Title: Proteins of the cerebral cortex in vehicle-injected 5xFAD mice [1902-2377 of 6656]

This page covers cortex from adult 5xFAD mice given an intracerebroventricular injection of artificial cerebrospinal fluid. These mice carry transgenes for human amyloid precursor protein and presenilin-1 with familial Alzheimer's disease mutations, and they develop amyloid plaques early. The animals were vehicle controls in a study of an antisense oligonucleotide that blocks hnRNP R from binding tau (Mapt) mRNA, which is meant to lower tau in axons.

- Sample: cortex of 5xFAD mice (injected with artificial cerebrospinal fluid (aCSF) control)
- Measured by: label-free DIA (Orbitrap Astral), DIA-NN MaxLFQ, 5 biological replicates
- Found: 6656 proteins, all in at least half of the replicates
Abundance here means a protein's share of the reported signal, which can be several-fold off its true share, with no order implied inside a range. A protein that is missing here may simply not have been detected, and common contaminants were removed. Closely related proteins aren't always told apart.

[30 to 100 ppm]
- Aacs
- Abcb7
- Abce1
- Abhd11
- Abhd17a
- Acad10
- Acad8
- Acap2
- Ace
- Ache
- Acsl5
- Acss1
- Actr1b
- Actr3b
- Acy1
- Adck1
- Adgrl3
- Adhfe1
- Adissp
- Adrm1
- Adsl
- Agfg2
- Ahnak2
- Alkbh6
- Amdhd2
- Amt
- Ank2
- Ano8
- Anxa7
- Ap1s1
- Ap3m2
- Apeh
- Apool
- Arfgef1
- Arfip1
- Arhgap44
- Arl2bp
- Arl6
- Arl6ip1
- Arpc1a
- Asap1
- Atad3a
- Atg9a
- Atl2
- Atl3
- Atp5mg
- Atp6ap1
- Atxn2
- Avl9
- Baalc
- Baiap2
- Bax
- Bcar1
- Bcat2
- Bcl2l13
- Bin2
- Bnip1
- Borcs5
- Braf
- Brk1
- Bub3
- C2cd4c
- Ca14
- Calu
- Camk1
- Camk2a
- Camkk1
- Camlg
- Capn2
- Carm1
- Cbs
- Cct5
- Cd9
- Cd99l2
- Cdc37
- Cdc37l1
- Cdh13
- Cdh2
- Cdk18
- Cdkn1b
- Celf1
- Chchd4
- Chkb
- Chmp6
- Chmp7
- Chpt1
- Chrm1
- Chrm4
- Ciapin1
- Cnot10
- Cnpy3
- Cnpy4
- Cntnap2
- Col4a5
- Commd2
- Commd7
- Copg1
- Coq3
- Coq4
- Coq6
- Cpped1
- Cpt1c
- Cr1l
- Creb1
- Cryzl1
- Csf1r
- Csl
- Csnk2a1
- Cst7
- Cstf2
- Cth
- Ctsh
- Ctsl
- Custos
- Cxadr
- Cyp20a1
- Cyp27a1
- Dab1
- Dab2
- Dab2ip
- Ddc
- Ddhd2
- Ddx39b
- Ddx6
- Derl1
- Dglucy
- Dhrs7
- Diaph2
- Dlgap4
- Dnajc7
- Doc2a
- Dph7
- Dtx3
- Dusp3
- Dynll2
- Ech1
- Eif3f
- Eif3h
- Eif3k
- Elac1
- Elmo1
- Elmod1
- Enpp2
- Enpp5
- Eva1a
- Exoc1
- Exoc3
- Extl2
- Fads1
- Fads6
- Faf2
- Fam114a2
- Fam234b
- Fam98b
- Farp1
- Fasn
- Fbxl15
- Fbxl18
- Fbxo22
- Fdx2
- Fmnl2
- Fn3k
- Fn3krp
- Frrs1l
- Fsd1l
- Fxn
- Gabrb2
- Galk1
- Galm
- Galns
- Gamt
- Gba1
- Gca
- Gclc
- Gde1
- Gfer
- Ghitm
- Git1
- Gla
- Glg1
- Gng5
- Gns
- Golga7
- GOLGA7B
- Gpalpp1
- Gphn
- Gprin3
- Gpt2
- Grk3
- Gspt1
- Gucy1b1
- Guk1
- Gusb
- H1-4
- Hapln1
- Hars1
- Hikeshi
- Hint2
- Hm13
- Hmgb2
- Hmgn2
- Hnrnpm
- Hsd17b7
- Hsdl1
- Hsdl2
- Hspbp1
- Hycc2
- Ighg2b
- Ilf2
- Ilkap
- Inf2
- Inpp5j
- Irf2bpl
- Itfg1
- Itga1
- Itga6
- Itgb8
- Itm2c
- Itpk1
- Kiaa0319l
- Kiaa1549
- Kif2a
- Kirrel3
- Kyat1
- Kyat3
- Lactb2
- Lamp2
- Lars1
- Lclat1
- Ldah
- Letmd1
- Limk1
- Lipa
- Lpgat1
- Lrrc4
- Lrrc47
- Lsm12
- Lyplal1
- Lyrm4
- Lysmd1
- Lzic
- Man2b1
- Manf
- Map3k4
- Map7d2
- Mars1
- Mef2c
- Methig1
- Mff
- Mfn1
- Miga2
- Mipep
- Mlycd
- Mmab
- Mms19
- Mocs2
- Mon2
- Mpp3
- Mrpl10
- Mrrf
- Msra
- Mtnd4
- Mtnd5
- Mvk
- Myl12b
- Naa35
- Naa50
- Naaa
- Naga
- Naprt
- Nat14
- Ndufv3
- Nebl
- Nectin1
- Nefl
- Nefm
- Neo1
- Nf1
- Nhlrc2
- Niban2
- Nisch
- Nlgn4l
- Nme3
- Nolc1
- Nomo1
- Nptx2
- Nqo1
- Nrbp2
- Nrxn1
- Nt5m
- Nup205
- Ogdhl
- Ogfrl1
- Omp
- Osbpl2
- Oxsm
- Oxsr1
- Pacsin1
- Pcdh9
- Pclo
- Pdia6
- Pdk3
- Pdpn
- Pex11b
- Pgm2
- Pgm3
- Pi4k2a
- Pi4ka
- Pik3c3
- Pin4
- Plaat3
- Plgrkt
- Pltp
- Plxna2
- Plxnb2
- Pmm2
- Pnp
- Ppfia3
- Ppih
- Ppm1e
- Ppm1f
- Ppp1r14a
- Ppp1r14c
- Ppp1r1a
- Ppp2r5b
- Ppt1
- Prkar1a
- Prpsap2
- Prrc2a
- Prrc2c
- Psmb8
- Psme3
- Psme4
- Ptbp1
- Ptgr3
- Ptgs1
- Ptk2
- Ptprc
- Ptpre
- Ptrhd1
- Pura
- Pycard
- Pzp
- Qrsl1
- Rab12
- Rab24
- Rab27b
- Rab4a
- Rabgap1
- Rack1
- Rap2a
- Rap2c
- Rasa1
- Rbbp4
- Rbm42
- Rcc1
- Rer1
- Rftn2
- Rgs14
- Ric8a
- Rimoc1
- Rlbp1
- Rlig1
- Rnf11
- Rnf14
- Rpe
- Rpl12
- Rpl38
- Rps10
- Rrbp1
- Rtcb
- Samhd1
- Sat2
- Scg3
- Scn1a
- Sdhaf4
- Sec11a
- Sec24b
- Sec62
- Selenom
- Sephs1
- Serpina1c
- Setd3
- Setd7
- Setdb1
- Sf1
- Sh3bp1
- Shoc2
- Shpk
- Slc12a9
- Slc13a5
- Slc14a1
- Slc17a6
- Slc25a20
- Slc25a25
- Slc25a33
- Slc30a1
- Slc6a15
- Slc6a2
- Slc6a7
- Slc7a1
- Slc7a2
- Slc9a6
- Slitrk1
- Smpdl3b
- Snf8
- Snta1
- Snx1
- Sorcs2
- Sord
- Spon1
- Srp72
- Stat1
- Sts
- Stt3b
- Stx4
- Stxbp3
- Sult4a1
- Suox
- Supv3l1
- Surf4
- Synrg
- Sytl2
- Taco1
- Tamm41
- Tars1
- Tbc1d10b
- Tbc1d13
- Tcerg1
- Tfam
- Tfg
- Thoc3
- Thtpa
- Timm17b
- Tkfc
- Tm9sf4
- Tmem229a
- Tmem43
- Tmem63b
- Tmem87a
- Tmod1
- Tnks1bp1
- Tnpo1
- Tns1
- Tom1
- Tomm20
- Tpmt
- Triap1
- Trim28
- Trmt112
- Ttc38
- Ttc39c
- Ttn
- Tubg2
- Twf1
- Txnrd2
- Ubac2
- Ube2q1
- Ubqln4
- Ubr4
- Uckl1
- Ufc1
- Ufd1
- Umps
- Usp8
- Vac14
- Vcam1
- Vgf
- Vps36
- Vps51
- Wdr77
- Wnk2
- Xpo5
- Xpo6
- Xpot
- Yipf4